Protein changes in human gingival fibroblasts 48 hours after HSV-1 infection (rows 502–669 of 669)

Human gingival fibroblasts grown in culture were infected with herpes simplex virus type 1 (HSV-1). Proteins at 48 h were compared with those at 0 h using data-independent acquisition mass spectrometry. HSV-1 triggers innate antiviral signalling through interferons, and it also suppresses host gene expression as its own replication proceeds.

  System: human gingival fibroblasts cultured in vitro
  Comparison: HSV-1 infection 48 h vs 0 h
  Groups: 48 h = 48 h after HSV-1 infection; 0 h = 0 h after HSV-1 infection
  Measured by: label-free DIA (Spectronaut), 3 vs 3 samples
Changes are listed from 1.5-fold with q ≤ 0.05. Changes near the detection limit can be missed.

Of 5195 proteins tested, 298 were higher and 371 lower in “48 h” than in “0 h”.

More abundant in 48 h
{"Gene or accession": "MRPL50", "Name": "Large ribosomal subunit protein mL50", "Fold": "1.6x"}
{"Gene or accession": "HM13", "Name": "Signal peptide peptidase", "Fold": "1.6x"}
{"Gene or accession": "PRDX4", "Name": "Peroxiredoxin-4", "Fold": "1.6x"}
{"Gene or accession": "LOC84661", "Name": "Dpy-30-like protein, isoform CRA_b", "Fold": "1.6x"}
{"Gene or accession": "ABCB10", "Name": "ATP-binding cassette sub-family B member 10, mitochondrial", "Fold": "1.6x"}
{"Gene or accession": "A8K8I8", "Name": "5-cytosine rRNA methyltransferase NSUN4", "Fold": "1.6x"}
{"Gene or accession": "ATP1A1", "Name": "Sodium/potassium-transporting ATPase subunit alpha-1", "Fold": "1.5x"}
{"Gene or accession": "GNAI1", "Name": "Guanine nucleotide-binding protein G(i) subunit alpha-1", "Fold": "1.5x"}
{"Gene or accession": "PARP9", "Name": "Protein mono-ADP-ribosyltransferase PARP9", "Fold": "1.5x"}
{"Gene or accession": "CD274", "Name": "Programmed cell death 1 ligand 1", "Fold": "1.5x"}
{"Gene or accession": "TUBGCP6", "Name": "TUBGCP6 protein", "Fold": "1.5x"}
{"Gene or accession": "CISD2", "Name": "CDGSH iron-sulfur domain-containing protein 2", "Fold": "1.5x"}
{"Gene or accession": "RAB43", "Name": "Ras-related protein Rab-43", "Fold": "1.5x"}
{"Gene or accession": "B7Z4V2", "Name": "Stress-70 protein, mitochondrial", "Fold": "1.5x"}
{"Gene or accession": "ANTXR2", "Name": "ANTXR2 protein", "Fold": "1.5x"}
{"Gene or accession": "A8K2Q6", "Name": "Peptidyl-prolyl cis-trans isomerase", "Fold": "1.5x"}
{"Gene or accession": "IFIT5", "Name": "Interferon induced protein with tetratricopeptide repeats 5", "Fold": "1.5x"}
{"Gene or accession": "NDUFS5", "Name": "NADH dehydrogenase [ubiquinone] iron-sulfur protein 5", "Fold": "1.5x"}
{"Gene or accession": "EMC10", "Name": "ER membrane protein complex subunit 10", "Fold": "1.5x"}
{"Gene or accession": "CUTA", "Name": "Protein CutA", "Fold": "1.5x"}
{"Gene or accession": "SUPV3L1", "Name": "ATP-dependent RNA helicase SUPV3L1, mitochondrial", "Fold": "1.5x"}
{"Gene or accession": "NDUFB6", "Name": "NADH dehydrogenase [ubiquinone] 1 beta subcomplex subunit 6", "Fold": "1.5x"}
{"Gene or accession": "GREM1", "Name": "Gremlin", "Fold": "1.5x"}
{"Gene or accession": "H2AX", "Name": "Histone H2AX", "Fold": "1.5x"}
{"Gene or accession": "CALR", "Name": "Calreticulin", "Fold": "1.5x"}
{"Gene or accession": "A0A384NPX1", "Name": "Desmin", "Fold": "1.5x"}
{"Gene or accession": "ABCC10", "Name": "ATP-binding cassette sub-family C member 10", "Fold": "1.5x"}
{"Gene or accession": "B4DTS6", "Name": "cDNA FLJ54117, highly similar to CD97 antigen", "Fold": "1.5x"}
{"Gene or accession": "HACL1", "Name": "2-hydroxyacyl-CoA lyase 1", "Fold": "1.5x"}
{"Gene or accession": "B7Z9B8", "Name": "Fibulin-2", "Fold": "1.5x"}
{"Gene or accession": "ACAA1", "Name": "3-ketoacyl-CoA thiolase, peroxisomal", "Fold": "1.5x"}
{"Gene or accession": "ATP1B3", "Name": "Sodium/potassium-transporting ATPase subunit beta-3", "Fold": "1.5x"}
{"Gene or accession": "ATP5PD", "Name": "ATP synthase peripheral stalk subunit d, mitochondrial", "Fold": "1.5x"}
{"Gene or accession": "KYNU", "Name": "Kynureninase", "Fold": "1.5x"}
{"Gene or accession": "DNAJC11", "Name": "DnaJ homolog subfamily C member 11", "Fold": "1.5x"}
{"Gene or accession": "GNAQ", "Name": "Guanine nucleotide-binding protein G(q) subunit alpha", "Fold": "1.5x"}
{"Gene or accession": "TEPSIN", "Name": "AP-4 complex accessory subunit Tepsin", "Fold": "1.5x"}
{"Gene or accession": "COL4A2", "Name": "Collagen alpha-2(IV) chain", "Fold": "1.5x"}
{"Gene or accession": "SFXN1", "Name": "Sideroflexin-1", "Fold": "1.5x"}
{"Gene or accession": "GOLM1", "Name": "Golgi membrane protein 1", "Fold": "1.5x"}
{"Gene or accession": "DDX39A", "Name": "ATP-dependent RNA helicase DDX39A", "Fold": "1.5x"}
{"Gene or accession": "MTMR12", "Name": "Myotubularin-related protein 12", "Fold": "1.5x"}
{"Gene or accession": "PIGT", "Name": "Phosphatidylinositol glycan anchor biosynthesis class T", "Fold": "1.5x"}

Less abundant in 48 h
{"Id": "A8K5D9", "Protein name": "Anillin", "Fold": "1.6x"}
{"Id": "COPRS", "Protein name": "Coordinator of PRMT5 and differentiation stimulator", "Fold": "1.6x"}
{"Id": "ELP3", "Protein name": "Elongator complex protein 3", "Fold": "1.6x"}
{"Id": "B2RA82", "Protein name": "Inward rectifier potassium channel 2", "Fold": "1.6x"}
{"Id": "ECM1", "Protein name": "Extracellular matrix protein 1", "Fold": "1.6x"}
{"Id": "SLC25A32", "Protein name": "Solute carrier family 25 member 32", "Fold": "1.6x"}
{"Id": "DUT", "Protein name": "Deoxyuridine 5'-triphosphate nucleotidohydrolase, mitochondrial", "Fold": "1.6x"}
{"Id": "DDB2", "Protein name": "DNA damage-binding protein 2", "Fold": "1.6x"}
{"Id": "UBE2G1", "Protein name": "Ubiquitin conjugating enzyme E2 G1", "Fold": "1.6x"}
{"Id": "FEN1", "Protein name": "Flap endonuclease 1", "Fold": "1.6x"}
{"Id": "PUDP", "Protein name": "Pseudouridine-5'-phosphatase", "Fold": "1.6x"}
{"Id": "B7Z787", "Protein name": "cDNA FLJ54765", "Fold": "1.6x"}
{"Id": "CHTOP", "Protein name": "Chromatin target of PRMT1 protein", "Fold": "1.6x"}
{"Id": "FADS1", "Protein name": "Acyl-CoA (8-3)-desaturase", "Fold": "1.6x"}
{"Id": "GNL2", "Protein name": "Nucleolar GTP-binding protein 2", "Fold": "1.6x"}
{"Id": "B7Z1H5", "Protein name": "cDNA FLJ53874, highly similar to Amyloid beta A4 protein-binding family B member 1", "Fold": "1.6x"}
{"Id": "PBK", "Protein name": "Lymphokine-activated killer T-cell-originated protein kinase", "Fold": "1.6x"}
{"Id": "CTNNA2", "Protein name": "Catenin alpha-2", "Fold": "1.6x"}
{"Id": "COLEC12", "Protein name": "Collectin-12", "Fold": "1.6x"}
{"Id": "Q53GJ1", "Protein name": "RNA helicase", "Fold": "1.6x"}
{"Id": "IFT122", "Protein name": "Intraflagellar transport protein 122 homolog", "Fold": "1.6x"}
{"Id": "SLC4A7", "Protein name": "Anion exchange protein", "Fold": "1.6x"}
{"Id": "A8KAJ3", "Protein name": "EGF-containing fibulin-like extracellular matrix protein 1", "Fold": "1.6x"}
{"Id": "NACA", "Protein name": "Nascent polypeptide associated complex subunit alpha", "Fold": "1.6x"}
{"Id": "B4DPN0", "Protein name": "Beta-2-glycoprotein 1", "Fold": "1.6x"}
{"Id": "ITCH", "Protein name": "E3 ubiquitin-protein ligase", "Fold": "1.6x"}
{"Id": "B7Z481", "Protein name": "cDNA FLJ54018, highly similar to PDZ and LIM domain protein 5", "Fold": "1.6x"}
{"Id": "B3KWZ4", "Protein name": "cDNA FLJ44336 fis, clone TRACH3004721, highly similar to 80 kDa MCM3-associated protein", "Fold": "1.6x"}
{"Id": "PRCC", "Protein name": "Papillary renal cell carcinoma isoform 3", "Fold": "1.6x"}
{"Id": "EDF1", "Protein name": "Endothelial differentiation-related factor 1", "Fold": "1.6x"}
{"Id": "AHR", "Protein name": "Aryl hydrocarbon receptor", "Fold": "1.6x"}
{"Id": "BUD31", "Protein name": "Protein BUD31 homolog", "Fold": "1.6x"}
{"Id": "GGA2", "Protein name": "ADP-ribosylation factor-binding protein GGA2", "Fold": "1.6x"}
{"Id": "TMEM47", "Protein name": "Transmembrane protein 47", "Fold": "1.6x"}
{"Id": "ATRX", "Protein name": "DNA helicase", "Fold": "1.6x"}
{"Id": "RPA3", "Protein name": "Replication protein A3", "Fold": "1.6x"}
{"Id": "B4E106", "Protein name": "Monocarboxylate transporter 1", "Fold": "1.6x"}
{"Id": "UTP20", "Protein name": "Small subunit processome component 20 homolog", "Fold": "1.6x"}
{"Id": "SMG9", "Protein name": "Nonsense-mediated mRNA decay factor SMG9", "Fold": "1.6x"}
{"Id": "API5", "Protein name": "Apoptosis inhibitor 5", "Fold": "1.6x"}
{"Id": "BTBD2", "Protein name": "BTB/POZ domain-containing protein 2", "Fold": "1.6x"}
{"Id": "JAM3", "Protein name": "Junctional adhesion molecule C", "Fold": "1.6x"}
{"Id": "CGGBP1", "Protein name": "CGG triplet repeat-binding protein 1", "Fold": "1.6x"}
{"Id": "CD109", "Protein name": "CD109 antigen", "Fold": "1.6x"}
{"Id": "RRP1B", "Protein name": "Ribosomal RNA processing protein 1 homolog B", "Fold": "1.6x"}
{"Id": "B3KWI4", "Protein name": "cDNA FLJ43122 fis, clone CTONG3003737, highly similar to Leucine-rich repeat-containing protein 15", "Fold": "1.6x"}
{"Id": "B3KPR2", "Protein name": "cDNA FLJ32087 fis, clone OCBBF2000467, highly similar to Leucine-rich repeat transmembrane protein FLRT2", "Fold": "1.6x"}
{"Id": "B2RE19", "Protein name": "FERM domain-containing protein 6", "Fold": "1.6x"}
{"Id": "Q59GX9", "Protein name": "Large ribosomal subunit protein uL18", "Fold": "1.6x"}
{"Id": "SMU1", "Protein name": "WD40 repeat-containing protein SMU1", "Fold": "1.6x"}
{"Id": "IGFBP2", "Protein name": "Insulin-like growth factor-binding protein 2", "Fold": "1.6x"}
{"Id": "RPS7", "Protein name": "Small ribosomal subunit protein eS7", "Fold": "1.6x"}
{"Id": "B7Z854", "Protein name": "cDNA FLJ61649, highly similar to Homo sapiens estrogen receptor binding protein (ERBP), mRNA", "Fold": "1.6x"}
{"Id": "B2RAW0", "Protein name": "cDNA, FLJ95154, highly similar to Homo sapiens disabled homolog 2, mitogen-responsive phosphoprotein (Drosophila) (DAB2), mRNA", "Fold": "1.6x"}
{"Id": "G3BP1", "Protein name": "Ras GTPase-activating protein-binding protein 1", "Fold": "1.6x"}
{"Id": "GORAB", "Protein name": "RAB6-interacting golgin", "Fold": "1.6x"}
{"Id": "SARNP", "Protein name": "SAP domain-containing ribonucleoprotein", "Fold": "1.6x"}
{"Id": "MPHOSPH10", "Protein name": "M-phase phosphoprotein 10", "Fold": "1.6x"}
{"Id": "ALDH3B1", "Protein name": "Aldehyde dehydrogenase family 3 member B1", "Fold": "1.6x"}
{"Id": "OLFML3", "Protein name": "Olfactomedin-like protein 3", "Fold": "1.6x"}
{"Id": "B7Z3R7", "Protein name": "G-rich sequence factor 1", "Fold": "1.6x"}
{"Id": "B2R4X4", "Protein name": "RING-box protein 2", "Fold": "1.6x"}
{"Id": "UBE2O", "Protein name": "(E3-independent) E2 ubiquitin-conjugating enzyme", "Fold": "1.6x"}
{"Id": "B4DFG7", "Protein name": "Claudin-11", "Fold": "1.6x"}
{"Id": "DDX54", "Protein name": "ATP-dependent RNA helicase DDX54", "Fold": "1.6x"}
{"Id": "CTSA", "Protein name": "Carboxypeptidase", "Fold": "1.6x"}
{"Id": "A8K2B9", "Protein name": "tRNA-uridine aminocarboxypropyltransferase", "Fold": "1.6x"}
{"Id": "B4E074", "Protein name": "Notchless protein homolog 1", "Fold": "1.6x"}
{"Id": "RBPJ", "Protein name": "Recombining binding protein suppressor of hairless", "Fold": "1.6x"}
{"Id": "VAMP4", "Protein name": "Vesicle-associated membrane protein 4", "Fold": "1.6x"}
{"Id": "MTR", "Protein name": "Methionine synthase", "Fold": "1.6x"}
{"Id": "PRUNE2", "Protein name": "Protein prune homolog 2", "Fold": "1.6x"}
{"Id": "B7Z2D6", "Protein name": "Cystathionine beta-synthase", "Fold": "1.6x"}
{"Id": "LRPPRC", "Protein name": "Leucine-rich PPR motif-containing protein, mitochondrial", "Fold": "1.6x"}
{"Id": "ITGBL1", "Protein name": "Integrin beta-like protein 1", "Fold": "1.6x"}
{"Id": "FTSJ3", "Protein name": "pre-rRNA 2'-O-ribose RNA methyltransferase FTSJ3", "Fold": "1.6x"}
{"Id": "ANAPC5", "Protein name": "Anaphase-promoting complex subunit 5", "Fold": "1.6x"}
{"Id": "ZFP36L2", "Protein name": "mRNA decay activator protein ZFP36L2", "Fold": "1.6x"}
{"Id": "MRPL49", "Protein name": "Large ribosomal subunit protein mL49", "Fold": "1.5x"}
{"Id": "RCL1", "Protein name": "RNA 3'-terminal phosphate cyclase-like protein", "Fold": "1.5x"}
{"Id": "SLIT3", "Protein name": "Slit homolog 3 protein", "Fold": "1.5x"}
{"Id": "KDELR3", "Protein name": "ER lumen protein-retaining receptor 3", "Fold": "1.5x"}
{"Id": "MKLN1", "Protein name": "Muskelin 1", "Fold": "1.5x"}
{"Id": "CHLSN", "Protein name": "Cholesin", "Fold": "1.5x"}
{"Id": "ELP2", "Protein name": "Elongator complex protein 2", "Fold": "1.5x"}
{"Id": "GATAD2B", "Protein name": "GATA zinc finger domain containing 2B", "Fold": "1.5x"}
{"Id": "TIMM17B", "Protein name": "Translocase of inner mitochondrial membrane 17B", "Fold": "1.5x"}
{"Id": "EXT2", "Protein name": "Exostosin glycosyltransferase 2", "Fold": "1.5x"}
{"Id": "RBMS1", "Protein name": "RNA binding motif single stranded interacting protein 1 isoform 1", "Fold": "1.5x"}
{"Id": "C9orf78", "Protein name": "Hepatocellular carcinoma-associated antigen 59", "Fold": "1.5x"}
{"Id": "MYBBP1A", "Protein name": "Myb-binding protein 1A", "Fold": "1.5x"}
{"Id": "ELF1", "Protein name": "E74 like ETS transcription factor 1", "Fold": "1.5x"}
{"Id": "SYT-SSX1", "Protein name": "Fusion protein SYT-SSX1", "Fold": "1.5x"}
{"Id": "BMPR1A", "Protein name": "Receptor protein serine/threonine kinase", "Fold": "1.5x"}
{"Id": "TNFRSF11B", "Protein name": "Tumor necrosis factor receptor superfamily member 11B", "Fold": "1.5x"}
{"Id": "MTHFD2", "Protein name": "Methenyltetrahydrofolate cyclohydrolase", "Fold": "1.5x"}
{"Id": "B4DPG9", "Protein name": "cDNA FLJ59630, highly similar to Growth hormone-inducible transmembrane protein", "Fold": "1.5x"}
{"Id": "TARS3", "Protein name": "Threonine--tRNA ligase 2, cytoplasmic", "Fold": "1.5x"}
{"Id": "A0A0U4BCF5", "Protein name": "Acrosin", "Fold": "1.5x"}
{"Id": "SH2D4A", "Protein name": "SH2 domain-containing protein 4A", "Fold": "1.5x"}
{"Id": "FAM126A", "Protein name": "Family with sequence similarity 126 member A isoform 3", "Fold": "1.5x"}
{"Id": "PAK1IP1", "Protein name": "p21-activated protein kinase-interacting protein 1", "Fold": "1.5x"}
{"Id": "CTSD", "Protein name": "Cathepsin D", "Fold": "1.5x"}
{"Id": "MAPKAPK2", "Protein name": "MAP kinase-activated protein kinase 2", "Fold": "1.5x"}
{"Id": "MST1", "Protein name": "Hepatocyte growth factor-like protein", "Fold": "1.5x"}
{"Id": "GOLIM4", "Protein name": "Golgi integral membrane protein 4", "Fold": "1.5x"}
{"Id": "S100A6", "Protein name": "Protein S100-A6", "Fold": "1.5x"}
{"Id": "TTC39C", "Protein name": "Tetratricopeptide repeat protein 39C", "Fold": "1.5x"}
{"Id": "B4DV10", "Protein name": "NPC intracellular cholesterol transporter 2", "Fold": "1.5x"}
{"Id": "CPD", "Protein name": "Carboxypeptidase D", "Fold": "1.5x"}
{"Id": "TCF25", "Protein name": "Ribosome quality control complex subunit TCF25", "Fold": "1.5x"}
{"Id": "HNRNPA0", "Protein name": "Heterogeneous nuclear ribonucleoprotein A0", "Fold": "1.5x"}
{"Id": "LTBP1", "Protein name": "Latent-transforming growth factor beta-binding protein 1", "Fold": "1.5x"}
{"Id": "B2R8U0", "Protein name": "cDNA, FLJ94063, highly similar to Homo sapiens activating transcription factor 7 (ATF7), mRNA", "Fold": "1.5x"}
{"Id": "RAB30", "Protein name": "RAB30, member RAS oncogene family", "Fold": "1.5x"}
{"Id": "B3KPK7", "Protein name": "Tetratricopeptide repeat protein 7A", "Fold": "1.5x"}
{"Id": "CNTN1", "Protein name": "Contactin-1", "Fold": "1.5x"}
{"Id": "EXOSC2", "Protein name": "Ribosomal RNA-processing protein 4", "Fold": "1.5x"}
{"Id": "ENY2", "Protein name": "Transcription and mRNA export factor ENY2", "Fold": "1.5x"}
{"Id": "A0A1U9X7X5", "Protein name": "Kinesin-like protein", "Fold": "1.5x"}
{"Id": "IGF2R", "Protein name": "Cation-independent mannose-6-phosphate receptor", "Fold": "1.5x"}
{"Id": "FGFR1", "Protein name": "Fibroblast growth factor receptor 1", "Fold": "1.5x"}
{"Id": "IGFBP4", "Protein name": "Insulin-like growth factor-binding protein 4", "Fold": "1.5x"}
{"Id": "B4DPP8", "Protein name": "cDNA FLJ53075, highly similar to Kininogen-1", "Fold": "1.5x"}
{"Id": "PLXNA3", "Protein name": "Plexin-A3", "Fold": "1.5x"}